== RPS4 – Small ribosomal subunit protein eS4 in Bos taurus ==

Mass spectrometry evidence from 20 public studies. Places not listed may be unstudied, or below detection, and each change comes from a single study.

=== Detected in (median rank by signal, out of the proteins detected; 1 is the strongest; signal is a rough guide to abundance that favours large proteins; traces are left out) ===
* soft palate epithelial cells (Bos taurus with Foot-and-mouth disease virus); rank 44 of 2400 (1 study)
* anterior pituitary; rank 180 of 3800 (1 study)
* endometrial epithelial cells; rank 130 of 1700 (1 study)
* submandibular gland; rank 270 of 3100 (1 study)
* rumen epithelium; rank 280 of 3000 (1 study)
* cumulus cells; rank 300 of 2100 (1 study)
* blastocyst; rank 320 of 2200 (2 studies, 210 to 430)
* arcuate nucleus; rank 750 of 4300 (1 study)
* testis; rank 760 of 4400 (1 study)
* kidney; rank 840 of 5200 (1 study)
* milk somatic cells; rank 560 of 1500 (1 study)
* corpus luteum; rank 750 of 1700 (1 study)
* peripheral blood lymphocytes; rank 970 of 1900 (1 study)
* 8-12 cell embryo; rank 1000 of 1600 (1 study)

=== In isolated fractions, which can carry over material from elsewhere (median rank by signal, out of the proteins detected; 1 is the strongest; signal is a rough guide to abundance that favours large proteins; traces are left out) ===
* uterine fluid, extracellular vesicles; rank 140 of 2100 (1 study)
* liver, membranes; rank 190 of 1000 (1 study)
* blood serum, filter-retained particles; rank 210 of 1100 (1 study)
* BL20 cells, extracellular vesicles (Bos taurus with Theileria annulata); rank 210 of 810 (1 study)
* rod outer segments, membranes; rank 640 of 2900 (1 study)

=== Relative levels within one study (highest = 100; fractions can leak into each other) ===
* blastocyst 100, 8-12 cell embryo 20, 4-6 cell embryo 12

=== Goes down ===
* estrous cycle day 8-12 vs day 5-7, in corpus luteum of German Fleckvieh dairy cows: 2.4x (n=8)

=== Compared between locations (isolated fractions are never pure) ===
* outer cortex region 1 vs outer cortex region 2, in soluble fraction of lens cortex fiber cells from bovine lenses: 4x higher (n=4)
* outer cortex region 2 vs inner cortex, in insoluble fraction of lens cortex fiber cells from bovine lenses: 2.5x higher (n=4)